**KCP (Kielin/chordin-like protein) in Homo sapiens [Q6ZWJ8]**

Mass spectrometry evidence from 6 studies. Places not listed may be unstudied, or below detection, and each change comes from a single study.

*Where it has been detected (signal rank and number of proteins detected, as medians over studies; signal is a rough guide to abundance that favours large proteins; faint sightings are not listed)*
• kidney tubulointerstitium [rank 2000 of 6800 (1 study)]
• kidney tubules [rank 2800 of 5000 (1 study)]
• colon mucosa [rank 3000 of 4900 (1 study)]
• lentoid bodies [rank 4700 of 8700 (1 study)]

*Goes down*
• adrenocortical tumour vs normal adrenal tissue [adrenal gland tissue from children]: 1.8× (n=32)

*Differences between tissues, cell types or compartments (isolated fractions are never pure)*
• ductal organoids vs exocrine tissue [Homo sapiens]: quantified only in Exocrine tissue (n=2)